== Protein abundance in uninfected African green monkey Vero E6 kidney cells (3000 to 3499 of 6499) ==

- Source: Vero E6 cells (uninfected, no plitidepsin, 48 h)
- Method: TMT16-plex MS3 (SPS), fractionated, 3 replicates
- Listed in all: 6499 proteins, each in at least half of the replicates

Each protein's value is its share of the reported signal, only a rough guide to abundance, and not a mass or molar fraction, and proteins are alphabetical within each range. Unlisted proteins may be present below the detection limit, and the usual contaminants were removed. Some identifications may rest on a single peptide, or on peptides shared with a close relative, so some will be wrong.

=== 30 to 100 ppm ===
- AAMDC (Mth938 domain-containing protein)
- ACBD6 (Acyl-CoA-binding domain-containing protein 6)
- ACOT11 (Acyl-coenzyme A thioesterase 11)
- ACTR10 (Actin-related protein 10)
- ACTR8 (Actin-related protein 8)
- ADAM17 (Disintegrin and metalloproteinase domain-containing protein 17)
- ADO (2-aminoethanethiol dioxygenase)
- ADPGK (ADP-dependent glucokinase)
- ADSS2 (Adenylosuccinate synthetase isozyme 2)
- AKR1C2 (Aldo-keto reductase family 1 member C2)
- AKT3 (RAC-gamma serine/threonine-protein kinase)
- ALG5 (Dolichyl-phosphate beta-glucosyltransferase)
- ANKRD50 (Ankyrin repeat domain-containing protein 50)
- ANKS1A (Ankyrin repeat and SAM domain-containing protein 1A)
- AP1G2 (AP-1 complex subunit gamma-like 2)
- AP3S2 (AP-3 complex subunit sigma-2)
- AP4B1 (AP-4 complex subunit beta-1)
- APAF1 (Apoptotic protease-activating factor 1)
- APLP2 (Amyloid beta precursor like protein 2)
- APPBP2 (Amyloid protein-binding protein 2)
- APPL2 (DCC-interacting protein 13-beta)
- ARF6 (ADP-ribosylation factor 6)
- ARFIP2 (Arfaptin-2)
- ARHGAP12 (Rho GTPase-activating protein 12) from Macaca fascicularis
- ARHGEF12 (Rho guanine nucleotide exchange factor 12)
- ARID4A (AT-rich interactive domain-containing protein 4A)
- ARID4B (AT-rich interactive domain-containing protein 4B)
- ARIH2 (E3 ubiquitin-protein ligase ARIH2)
- ARL8B (ADP-ribosylation factor-like protein 8B)
- ARMH3 (Armadillo-like helical domain-containing protein 3)
- ARPIN (Arpin)
- ARPP19 (cAMP-regulated phosphoprotein 19)
- ARRB1 (Beta-arrestin-1)
- ARVCF (Splicing regulator ARVCF)
- ASAP2 (Arf-GAP with SH3 domain, ANK repeat and PH domain-containing protein 2)
- ATP2C1 (Calcium-transporting ATPase type 2C member 1) from Pongo abelii
- ATPAF1 (ATP synthase mitochondrial F1 complex assembly factor 1)
- AVL9 (Late secretory pathway protein AVL9 homolog)
- BAP1 (Ubiquitin carboxyl-terminal hydrolase BAP1)
- BAZ1A (Bromodomain adjacent to zinc finger domain protein 1A)
- BBS4 (BBSome complex member BBS4)
- BCAP29 (B-cell receptor-associated protein 29)
- BET1 (BET1 homolog)
- BLTP2 (Bridge-like lipid transfer protein family member 2)
- BMP2K (BMP-2-inducible protein kinase)
- BMPR2 (Bone morphogenetic protein receptor type-2)
- BRD1 (Bromodomain-containing protein 1)
- BTF3L4 (Transcription factor BTF3 homolog 4)
- BYSL (Bystin)
- C11orf68 (UPF0696 protein C11orf68)
- C2orf49 (Ashwin)
- CBLB (E3 ubiquitin-protein ligase CBL-B)
- CBX4 (E3 SUMO-protein ligase CBX4)
- CCDC9 (Coiled-coil domain-containing protein 9)
- CCNH (Cyclin-H)
- CCNL1 (Cyclin-L1)
- CD276 (CD276 antigen)
- CDC42BPA (Serine/threonine-protein kinase MRCK alpha)
- CDK16 (Cyclin-dependent kinase 16)
- CDK19 (Cyclin-dependent kinase 19)
- CDK7 (Cyclin-dependent kinase 7)
- CDK8 (Cyclin-dependent kinase 8)
- CDKAL1 (Threonylcarbamoyladenosine tRNA methylthiotransferase)
- CDYL (Chromodomain Y-like protein)
- CEMIP2 (Cell surface hyaluronidase CEMIP2)
- CEP112 (Centrosomal protein of 112 kDa)
- CERS2 (Ceramide synthase 2)
- CFAP20 (Cilia- and flagella-associated protein 20)
- CFAP298 (Cilia- and flagella-associated protein 298)
- CFDP1 (Craniofacial development protein 1)
- CGGBP1 (CGG triplet repeat-binding protein 1)
- CHD6 (Chromodomain-helicase-DNA-binding protein 6)
- CHID1 (Chitinase domain-containing protein 1)
- CHKB (Choline/ethanolamine kinase)
- CHMP2B (Charged multivesicular body protein 2b)
- CIAO1 (Probable cytosolic iron-sulfur protein assembly protein CIAO1)
- CIRBP (Cold-inducible RNA-binding protein)
- CLEC16A (Protein CLEC16A)
- CLIC6 (Chloride intracellular channel protein 6)
- CLNS1A (Methylosome subunit pICln)
- CNOT11 (CCR4-NOT transcription complex subunit 11)
- COL12A1 (Collagen alpha-1(XII) chain)
- COMMD8 (COMM domain-containing protein 8)
- COMMD9 (COMM domain-containing protein 9)
- COPE (Coatomer subunit epsilon)
- COQ6 (Ubiquinone biosynthesis monooxygenase COQ6, mitochondrial)
- COQ8B (Atypical kinase COQ8B, mitochondrial)
- COX6B1 (Cytochrome c oxidase subunit 6B1) from Macaca fascicularis
- CRAT (Carnitine O-acetyltransferase)
- CRELD1 (Protein disulfide isomerase CRELD1)
- CRYL1 (Lambda-crystallin homolog) from Pongo abelii
- CSTF1 (Cleavage stimulation factor subunit 1)
- CTSH (Pro-cathepsin H)
- CWC15 (Spliceosome-associated protein CWC15 homolog)
- CYB5R3 (NADH-cytochrome b5 reductase 3)
- DCAKD (Dephospho-CoA kinase domain-containing protein)
- DCTN3 (Dynactin subunit 3)
- DDX49 (Probable ATP-dependent RNA helicase DDX49)
- DFFA (DNA fragmentation factor subunit alpha)
- DHRS13 (Dehydrogenase/reductase SDR family member 13)
- DHX33 (ATP-dependent RNA helicase DHX33)
- DHX35 (Probable ATP-dependent RNA helicase DHX35) from Pongo abelii
- DIS3L2 (DIS3-like exonuclease 2)
- DMXL1 (DmX-like protein 1)
- DNAAF10 (Dynein axonemal assembly factor 10)
- DNAJC17 (DnaJ homolog subfamily C member 17)
- DNAJC6 (Auxilin)
- DOCK8 (Dedicator of cytokinesis protein 8)
- DOP1B (Protein DOP1B)
- DPM1 (Dolichol-phosphate mannosyltransferase subunit 1)
- DRAP1 (Dr1-associated corepressor)
- DVL2 (Segment polarity protein dishevelled homolog DVL-2)
- DYNC2I2 (Cytoplasmic dynein 2 intermediate chain 2)
- DYNLL2 (Dynein light chain 2, cytoplasmic)
- ECSIT (Evolutionarily conserved signaling intermediate in Toll pathway, mitochondrial) from Macaca fascicularis
- EGFR (Epidermal growth factor receptor)
- EIF2B4 (Translation initiation factor eIF2B subunit delta)
- EIF2D (Eukaryotic translation initiation factor 2D)
- EIF4ENIF1 (Eukaryotic translation initiation factor 4E transporter)
- EIF4H (Eukaryotic translation initiation factor 4H)
- EIPR1 (EARP and GARP complex-interacting protein 1) from Pongo abelii
- ELF1 (ETS-related transcription factor Elf-1)
- ELMOD2 (ELMO domain-containing protein 2)
- ELP2 (Elongator complex protein 2)
- EMC3 (ER membrane protein complex subunit 3)
- EPM2AIP1 (EPM2A-interacting protein 1)
- ERAL1 (GTPase Era, mitochondrial)
- ERCC6 (Chimeric ERCC6-PGBD3 protein)
- ERLEC1 (Endoplasmic reticulum lectin 1)
- EVI5L (EVI5-like protein)
- EXD2 (Exonuclease 3'-5' domain-containing protein 2)
- EXOSC3 (Exosome complex component RRP40)
- EXOSC5 (Exosome complex component RRP46)
- FAH (Fumarylacetoacetase)
- FAM3A (Protein FAM3A)
- FAM76B (Protein FAM76B)
- FANCI (Fanconi anemia group I protein)
- FASTKD2 (FAST kinase domain-containing protein 2, mitochondrial) from Pongo abelii
- FBXO22 (F-box only protein 22)
- FCHSD1 (F-BAR and double SH3 domains protein 1)
- FERMT1 (Fermitin family homolog 1)
- FGD4 (FYVE, RhoGEF and PH domain-containing protein 4)
- FRG1 (Protein FRG1)
- FRMD4B (FERM domain-containing protein 4B)
- GALM (Galactose mutarotase)
- GANAB (Neutral alpha-glucosidase AB) from Macaca fascicularis
- GAPDH (Glyceraldehyde-3-phosphate dehydrogenase) from Pongo abelii
- GCAT (2-amino-3-ketobutyrate coenzyme A ligase, mitochondrial)
- GEMIN4 (Gem-associated protein 4)
- GET4 (Golgi to ER traffic protein 4 homolog)
- GMPPB (Mannose-1-phosphate guanylyltransferase catalytic subunit beta)
- GNAI1 (Guanine nucleotide-binding protein G(i) subunit alpha-1)
- GNB2 (Guanine nucleotide-binding protein G(I)/G(S)/G(T) subunit beta-2)
- GNG5 (Guanine nucleotide-binding protein G(I)/G(S)/G(O) subunit gamma-5)
- GNPDA2 (Glucosamine-6-phosphate deaminase 2)
- GOLGA1 (Golgin subfamily A member 1)
- GPAT3 (Glycerol-3-phosphate acyltransferase 3)
- GPRIN1 (G protein-regulated inducer of neurite outgrowth 1)
- GRWD1 (Glutamate-rich WD repeat-containing protein 1)
- GSK3B (Glycogen synthase kinase-3 beta)
- GTF2H1 (General transcription factor IIH subunit 1)
- GTF2H3 (General transcription factor IIH subunit 3)
- GTF2H4 (General transcription factor IIH subunit 4)
- GTF3C2 (General transcription factor 3C polypeptide 2) from Pongo abelii
- GTPBP10 (GTP-binding protein 10)
- HACL1 (2-hydroxyacyl-CoA lyase 1)
- HAGH (Hydroxyacylglutathione hydrolase, mitochondrial)
- HAUS2 (HAUS augmin-like complex subunit 2)
- HDLBP (Vigilin)
- HELZ2 (3'-5' exoribonuclease HELZ2)
- HIF1AN (Hypoxia-inducible factor 1-alpha inhibitor)
- HIRIP3 (HIRA-interacting protein 3)
- HMGA2 (High mobility group protein HMGI-C)
- HMGCS1 (Hydroxymethylglutaryl-CoA synthase, cytoplasmic)
- HMOX2 (Heme oxygenase 2) from Macaca fascicularis
- HOMER3 (Homer protein homolog 3)
- HOOK2 (Protein Hook homolog 2)
- HSD17B12 (Very-long-chain 3-oxoacyl-CoA reductase) from Macaca fascicularis
- HSD17B8 ((3R)-3-hydroxyacyl-CoA dehydrogenase)
- IARS2 (Isoleucine--tRNA ligase, mitochondrial)
- IGSF3 (Immunoglobulin superfamily member 3)
- IKBKG (NF-kappa-B essential modulator)
- INTS8 (Integrator complex subunit 8)
- INTS9 (Integrator complex subunit 9)
- IPO8 (Importin-8)
- IRAK1 (Interleukin-1 receptor-associated kinase 1)
- IRAK4 (Interleukin-1 receptor-associated kinase 4)
- IRF2BP1 (Interferon regulatory factor 2-binding protein 1)
- IRS2 (Insulin receptor substrate 2)
- ISYNA1 (Inositol-3-phosphate synthase 1) from Macaca fascicularis
- ITCH (E3 ubiquitin-protein ligase Itchy homolog)
- JMJD1C (Probable JmjC domain-containing histone demethylation protein 2C)
- JMJD6 (Bifunctional arginine demethylase and lysyl-hydroxylase JMJD6)
- JPH1 (Junctophilin-1)
- JPT1 (Jupiter microtubule associated homolog 1)
- KANSL3 (KAT8 regulatory NSL complex subunit 3)
- KATNB1 (Katanin p80 WD40 repeat-containing subunit B1)
- KDSR (3-ketodihydrosphingosine reductase)
- KIF16B (Kinesin-like protein KIF16B)
- KIF3C (Kinesin-like protein KIF3C)
- KIFBP (KIF-binding protein)
- KIN (DNA/RNA-binding protein KIN17)
- KPNA2 (Importin subunit alpha-1)
- LAMTOR5 (Ragulator complex protein LAMTOR5)
- LANCL2 (LanC-like protein 2)
- LAS1L (Ribosomal biogenesis protein LAS1L)
- LIPE (Hormone-sensitive lipase)
- LMTK2 (Serine/threonine-protein kinase LMTK2)
- LNPK (Endoplasmic reticulum junction formation protein lunapark)
- LRCH3 (DISP complex protein LRCH3)
- LRCH4 (Leucine-rich repeat and calponin homology domain-containing protein 4)
- LRRC1 (Leucine-rich repeat-containing protein 1)
- LRRC8E (Volume-regulated anion channel subunit LRRC8E)
- LRSAM1 (E3 ubiquitin-protein ligase LRSAM1)
- LSM4 (U6 snRNA-associated Sm-like protein LSm4)
- LSM7 (U6 snRNA-associated Sm-like protein LSm7)
- LSR (Lipolysis-stimulated lipoprotein receptor)
- MAP4K3 (Mitogen-activated protein kinase kinase kinase kinase 3)
- MAP7D3 (MAP7 domain-containing protein 3)
- MAPK14 (Mitogen-activated protein kinase 14)
- MAPK3 (Mitogen-activated protein kinase 3)
- MAPK9 (Mitogen-activated protein kinase 9)
- MAPKAPK3 (MAP kinase-activated protein kinase 3)
- MBNL1 (Muscleblind-like protein 1)
- ME1 (NADP-dependent malic enzyme)
- MED29 (Mediator of RNA polymerase II transcription subunit 29)
- MFAP1 (Microfibrillar-associated protein 1)
- MGME1 (Mitochondrial genome maintenance exonuclease 1)
- MICAL1 ([F-actin]-monooxygenase MICAL1)
- MIER1 (Mesoderm induction early response protein 1)
- MKLN1 (Muskelin) from Pongo abelii
- MLST8 (Target of rapamycin complex subunit LST8)
- MOCS3 (Adenylyltransferase and sulfurtransferase MOCS3)
- MON2 (Protein MON2 homolog)
- MPP1 (55 kDa erythrocyte membrane protein)
- MPP7 (MAGUK p55 subfamily member 7)
- MRM1 (rRNA methyltransferase 1, mitochondrial)
- MRPL32 (Large ribosomal subunit protein bL32m)
- MRPL40 (Large ribosomal subunit protein mL40)
- MRPL43 (Large ribosomal subunit protein mL43)
- MRPL57 (Large ribosomal subunit protein mL63)
- MRPL58 (Large ribosomal subunit protein mL62)
- MRPL9 (Large ribosomal subunit protein bL9m)
- MRPS15 (Small ribosomal subunit protein uS15m)
- MRPS24 (Small ribosomal subunit protein uS3m)
- MRS2 (Magnesium transporter MRS2 homolog, mitochondrial) from Macaca fascicularis
- MSH3 (DNA mismatch repair protein Msh3)
- MSRB3 (Methionine-R-sulfoxide reductase B3)
- MTMR12 (Myotubularin-related protein 12)
- MTMR9 (Myotubularin-related protein 9)
- MTX2 (Metaxin-2)
- MVK (Mevalonate kinase)
- MYL6B (Myosin light chain 6B)
- MYO19 (Unconventional myosin-XIX)
- N4BP1 (NEDD4-binding protein 1)
- NAV3 (Neuron navigator 3)
- NCK1 (SH2/SH3 adapter protein NCK1)
- NCOA5 (Nuclear receptor coactivator 5)
- NDC80 (Kinetochore protein NDC80 homolog) from Macaca fascicularis
- NDUFA10 (NADH dehydrogenase [ubiquinone] 1 alpha subcomplex subunit 10, mitochondrial) from Gorilla gorilla
- NDUFA13 (NADH dehydrogenase [ubiquinone] 1 alpha subcomplex subunit 13) from Gorilla gorilla
- NDUFA4 (Cytochrome c oxidase subunit NDUFA4) from Macaca mulatta
- NDUFAB1 (Acyl carrier protein, mitochondrial) from Pongo pygmaeus
- NDUFB9 (NADH dehydrogenase [ubiquinone] 1 beta subcomplex subunit 9) from Gorilla gorilla
- NDUFS7 (NADH dehydrogenase [ubiquinone] iron-sulfur protein 7, mitochondrial) from Gorilla gorilla
- NFU1 (NFU1 iron-sulfur cluster scaffold homolog, mitochondrial)
- NFXL1 (NF-X1-type zinc finger protein NFXL1)
- NIF3L1 (NIF3-like protein 1)
- NIFK (MKI67 FHA domain-interacting nucleolar phosphoprotein)
- NIPSNAP1 (Protein NipSnap homolog 1)
- NIT1 (Deaminated glutathione amidase)
- NMD3 (60S ribosomal export protein NMD3) from Pongo abelii
- NME3 (Nucleoside diphosphate kinase 3)
- NOA1 (Nitric oxide-associated protein 1)
- NOL9 (Polynucleotide 5'-hydroxyl-kinase NOL9)
- NOM1 (Nucleolar MIF4G domain-containing protein 1)
- NOTCH2 (Neurogenic locus notch homolog protein 2)
- NPTN (Neuroplastin)
- NSMCE1 (Non-structural maintenance of chromosomes element 1 homolog)
- NUCKS1 (Nuclear ubiquitous casein and cyclin-dependent kinase substrate 1)
- ODR4 (Protein odr-4 homolog)
- OSBPL11 (Oxysterol-binding protein-related protein 11)
- OSBPL8 (Oxysterol-binding protein-related protein 8)
- OTUD6B (Deubiquitinase OTUD6B)
- OTUD7B (OTU domain-containing protein 7B)
- PAFAH1B2 (Platelet-activating factor acetylhydrolase IB subunit alpha2)
- PAK1IP1 (p21-activated protein kinase-interacting protein 1)
- PALLD (Palladin)
- PALM (Paralemmin-1)
- PALM2AKAP2 (PALM2-AKAP2 fusion protein)
- PAN2 (PAN2-PAN3 deadenylation complex catalytic subunit PAN2)
- PANK2 (Pantothenate kinase 2, mitochondrial)
- PARP12 (Protein mono-ADP-ribosyltransferase PARP12)
- PDLIM4 (PDZ and LIM domain protein 4)
- PDPK1 (3-phosphoinositide-dependent protein kinase 1)
- PDZK1 (Na(+)/H(+) exchange regulatory cofactor NHE-RF3) from Pongo abelii
- PGAP1 (GPI inositol-deacylase)
- PHYKPL (5-phosphohydroxy-L-lysine phospho-lyase)
- PIGK (GPI-anchor transamidase)
- PIP4K2A (Phosphatidylinositol 5-phosphate 4-kinase type-2 alpha)
- PIP4K2B (Phosphatidylinositol 5-phosphate 4-kinase type-2 beta)
- PISD (Phosphatidylserine decarboxylase proenzyme, mitochondrial)
- PITHD1 (PITH domain-containing protein 1)
- PKM (Pyruvate kinase PKM) from Pongo abelii
- PKP2 (Plakophilin-2)
- PLCD1 (1-phosphatidylinositol 4,5-bisphosphate phosphodiesterase delta-1)
- PLOD2 (Procollagen-lysine,2-oxoglutarate 5-dioxygenase 2)
- PLXNA1 (Plexin-A1)
- POLG2 (DNA polymerase subunit gamma-2)
- POLR2C (DNA-directed RNA polymerase II subunit RPB3)
- PPIE (Peptidyl-prolyl cis-trans isomerase E)
- PPP1R18 (Phostensin) from Macaca mulatta
- PPP2R2A (Serine/threonine-protein phosphatase 2A 55 kDa regulatory subunit B alpha isoform)
- PPT1 (Palmitoyl-protein thioesterase 1)
- PRCC (Proline-rich protein PRCC)
- PRIM1 (DNA primase small subunit)
- PRIM2 (DNA primase large subunit)
- PRPF18 (Pre-mRNA-splicing factor 18)
- PRPS2 (Ribose-phosphate pyrophosphokinase 2)
- PSMB9 (Proteasome subunit beta type-9)
- PSMC3IP (Homologous-pairing protein 2 homolog)
- PSMD10 (26S proteasome non-ATPase regulatory subunit 10)
- PTGR2 (Prostaglandin reductase 2) from Pongo abelii
- PUM2 (Pumilio homolog 2)
- PURB (Transcriptional regulator protein Pur-beta)
- PWP1 (Periodic tryptophan protein 1 homolog)
- PYGL (Glycogen phosphorylase, liver form)
- PYM1 (Partner of Y14 and mago)
- QRICH1 (Transcriptional regulator QRICH1)
- QSER1 (Glutamine and serine-rich protein 1)
- RAB23 (Ras-related protein Rab-23)
- RAB24 (Ras-related protein Rab-24)
- RAB2B (Ras-related protein Rab-2B)
- RAB3D (Ras-related protein Rab-3D)
- RAB8A (Ras-related protein Rab-8A)
- RABL3 (Rab-like protein 3)
- RABL6 (Rab-like protein 6)
- RALB (Ras-related protein Ral-B)
- RALGAPA1 (Ral GTPase-activating protein subunit alpha-1)
- RALGAPB (Ral GTPase-activating protein subunit beta)
- RALGPS2 (Ras-specific guanine nucleotide-releasing factor RalGPS2)
- RANBP2 (E3 SUMO-protein ligase RanBP2)
- RANBP6 (Ran-binding protein 6)
- RASA4 (Ras GTPase-activating protein 4)
- RBBP5 (Retinoblastoma-binding protein 5)
- RBFOX2 (RNA binding protein fox-1 homolog 2)
- RBM15B (Putative RNA-binding protein 15B)
- RBMXL1 (RNA binding motif protein, X-linked-like-1)
- RBX1 (E3 ubiquitin-protein ligase RBX1)
- RCL1 (RNA 3'-terminal phosphate cyclase-like protein)
- REL (Proto-oncogene c-Rel)
- RELA (Transcription factor p65)
- RETSAT (All-trans-retinol 13,14-reductase) from Macaca fascicularis
- REXO4 (RNA exonuclease 4)
- RFX1 (MHC class II regulatory factor RFX1)
- RHOG (Rho-related GTP-binding protein RhoG)
- RING1 (E3 ubiquitin-protein ligase RING1)
- RINT1 (RAD50-interacting protein 1)
- RIOK1 (Serine/threonine-protein kinase RIO1)
- RIOK3 (Serine/threonine-protein kinase RIO3)
- RIPK1 (Receptor-interacting serine/threonine-protein kinase 1)
- RIPK2 (Receptor-interacting serine/threonine-protein kinase 2)
- RMC1 (Regulator of MON1-CCZ1 complex)
- RMDN1 (Regulator of microtubule dynamics protein 1)
- RNF214 (RING finger protein 214)
- RNF31 (E3 ubiquitin-protein ligase RNF31)
- RP9 (Retinitis pigmentosa 9 protein)
- RPA3 (Replication protein A 14 kDa subunit)
- RPAP1 (RNA polymerase II-associated protein 1)
- RPIA (Ribose-5-phosphate isomerase)
- RPL4 (Large ribosomal subunit protein uL4)
- RPRD2 (Regulation of nuclear pre-mRNA domain-containing protein 2)
- RPS27A (Ubiquitin-ribosomal protein eS31 fusion protein)
- RSBN1L (Lysine-specific demethylase RSBN1L)
- RXRA (Retinoic acid receptor RXR-alpha)
- SAP18 (Histone deacetylase complex subunit SAP18)
- SCAI (Protein SCAI)
- SCAMP2 (Secretory carrier-associated membrane protein 2)
- SCO1 (Protein SCO1 homolog, mitochondrial)
- SCPEP1 (Retinoid-inducible serine carboxypeptidase)
- SDCBP (Syntenin-1)
- SDF2 (Stromal cell-derived factor 2)
- SEC61A1 (Protein transport protein Sec61 subunit alpha isoform 1)
- SEL1L3 (Protein sel-1 homolog 3)
- SETD7 (Histone-lysine N-methyltransferase SETD7)
- SETX (Probable helicase senataxin)
- SGF29 (SAGA-associated factor 29)
- SIPA1 (Signal-induced proliferation-associated protein 1)
- SLAIN2 (SLAIN motif-containing protein 2)
- SLC12A6 (Solute carrier family 12 member 6)
- SLC27A1 (Long-chain fatty acid transport protein 1)
- SLC4A7 (Sodium bicarbonate cotransporter 3)
- SLIT2 (Slit homolog 2 protein)
- SMARCAD1 (SWI/SNF-related matrix-associated actin-dependent regulator of chromatin subfamily A containing DEAD/H box 1)
- SMARCB1 (SWI/SNF-related matrix-associated actin-dependent regulator of chromatin subfamily B member 1)
- SMARCD1 (SWI/SNF-related matrix-associated actin-dependent regulator of chromatin subfamily D member 1)
- SNRPD3 (Small nuclear ribonucleoprotein Sm D3)
- SNX12 (Sorting nexin-12)
- SNX29 (Sorting nexin-29)
- SNX4 (Sorting nexin-4) from Pongo abelii
- SOD1 (Superoxide dismutase [Cu-Zn]) from Macaca fuscata
- SPRYD4 (SPRY domain-containing protein 4)
- SPRYD7 (SPRY domain-containing protein 7)
- SPTBN2 (Spectrin beta chain, non-erythrocytic 2)
- SRPK2 (SRSF protein kinase 2)
- SRSF2 (Serine/arginine-rich splicing factor 2)
- SSNA1 (Microtubule nucleation factor SSNA1)
- SSR1 (Translocon-associated protein subunit alpha)
- STK25 (Serine/threonine-protein kinase 25)
- STON1 (Stonin-1)
- STX17 (Syntaxin-17)
- SULF2 (Extracellular sulfatase Sulf-2)
- SURF4 (Surfeit locus protein 4)
- SURF6 (Surfeit locus protein 6)
- SYNM (Synemin)
- SYVN1 (E3 ubiquitin-protein ligase synoviolin)
- TACSTD1 (Epithelial cell adhesion molecule) from Macaca mulatta
- TADA3 (Transcriptional adapter 3)
- TANC1 (Protein TANC1)
- TANGO6 (Transport and Golgi organization protein 6 homolog)
- TAOK3 (Serine/threonine-protein kinase TAO3)
- TAP1 (Antigen peptide transporter 1) from Gorilla gorilla
- TAX1BP3 (Tax1-binding protein 3)
- TBC1D13 (TBC1 domain family member 13)
- TBC1D17 (TBC1 domain family member 17)
- TBC1D23 (TBC1 domain family member 23)
- TBCD (Tubulin-specific chaperone D)
- TCF20 (Transcription factor 20)
- TDRD3 (Tudor domain-containing protein 3)
- TELO2 (Telomere length regulation protein TEL2 homolog)
- TEP1 (Telomerase protein component 1)
- THEM6 (Protein THEM6)
- TIA1 (Cytotoxic granule associated RNA binding protein TIA1)
- TIMP2 (Metalloproteinase inhibitor 2)
- TJP3 (Tight junction protein ZO-3)
- TMEM68 (DGAT1/2-independent enzyme synthesizing storage lipids)
- TMOD2 (Tropomodulin-2)
- TNPO2 (Transportin-2)
- TOPBP1 (DNA topoisomerase 2-binding protein 1)
- TOX4 (TOX high mobility group box family member 4)
- TP53INP2 (Tumor protein p53-inducible nuclear protein 2)
- TRAPPC3 (Trafficking protein particle complex subunit 3)
- TRIAP1 (TP53-regulated inhibitor of apoptosis 1)
- TRIM32 (E3 ubiquitin-protein ligase TRIM32)
- TRIM33 (E3 ubiquitin-protein ligase TRIM33)
- TRIM5 (Tripartite motif-containing protein 5) from Chlorocebus sabaeus
- TRIP4 (Activating signal cointegrator 1)
- TRNT1 (CCA tRNA nucleotidyltransferase 1, mitochondrial)
- TSC1 (Hamartin)
- TSC2 (Tuberin)
- TSNAX (Translin-associated protein X)
- TTC39A (Tetratricopeptide repeat protein 39A)
- TTC5 (Tetratricopeptide repeat protein 5)
- TTF2 (Transcription termination factor 2)
- TUBB4A (Tubulin beta-4A chain)
- TUBGCP4 (Gamma-tubulin complex component 4)
- TUBGCP6 (Gamma-tubulin complex component 6)
- TXNDC12 (Thioredoxin domain-containing protein 12)
- TXNRD2 (Thioredoxin reductase 2, mitochondrial)
- UBASH3B (Ubiquitin-associated and SH3 domain-containing protein B)
- UBE2V2 (Ubiquitin-conjugating enzyme E2 variant 2)
- UBQLN4 (Ubiquilin-4)
- UBXN4 (UBX domain-containing protein 4)
- UBXN6 (UBX domain-containing protein 6)
- UCKL1 (Uridine-cytidine kinase-like 1)
- UFC1 (Ubiquitin-fold modifier-conjugating enzyme 1)
- UFSP2 (Ufm1-specific protease 2)
- UQCC1 (Ubiquinol-cytochrome c reductase complex assembly factor 1)
- UQCC2 (Ubiquinol-cytochrome c reductase complex assembly factor 2)
- UROD (Uroporphyrinogen decarboxylase)
- USP19 (Ubiquitin carboxyl-terminal hydrolase 19)
- USP3 (Ubiquitin carboxyl-terminal hydrolase 3)
- USP32 (Ubiquitin carboxyl-terminal hydrolase 32)
- UTP3 (Something about silencing protein 10)
- UVRAG (UV radiation resistance-associated gene protein)
- VMA12 (Vacuolar ATPase assembly protein VMA12) from Pongo abelii
- VPS25 (Vacuolar protein-sorting-associated protein 25)
- VPS28 (Vacuolar protein sorting-associated protein 28 homolog)
- VPS37A (Vacuolar protein sorting-associated protein 37A)
- VPS50 (Syndetin)
- VPS8 (Vacuolar protein sorting-associated protein 8 homolog)
- VTA1 (Vacuolar protein sorting-associated protein VTA1 homolog)
- VTI1A (Vesicle transport through interaction with t-SNAREs homolog 1A)
- WAC (WW domain-containing adapter protein with coiled-coil)
- WASHC2A (WASH complex subunit 2A)
- WDR45 (WD repeat domain phosphoinositide-interacting protein 4)
- WDR75 (WD repeat-containing protein 75)
- WDR76 (WD repeat-containing protein 76) from Papio anubis
- YBX3 (Y-box-binding protein 3)
- ZCCHC9 (Zinc finger CCHC domain-containing protein 9)
- ZDHHC13 (Palmitoyltransferase ZDHHC13) from Macaca fascicularis
- ZDHHC5 (Palmitoyltransferase ZDHHC5)
- ZFP91 (E3 ubiquitin-protein ligase ZFP91)
- ZMYM3 (Zinc finger MYM-type protein 3)
- ZMYND8 (MYND-type zinc finger-containing chromatin reader ZMYND8)
- ZNF318 (Zinc finger protein 318)
- ZNF326 (DBIRD complex subunit ZNF326) from Pongo abelii
- ZNF787 (Zinc finger protein 787)
- ZNF830 (Zinc finger protein 830)
- ZZEF1 (Zinc finger ZZ-type and EF-hand domain-containing protein 1)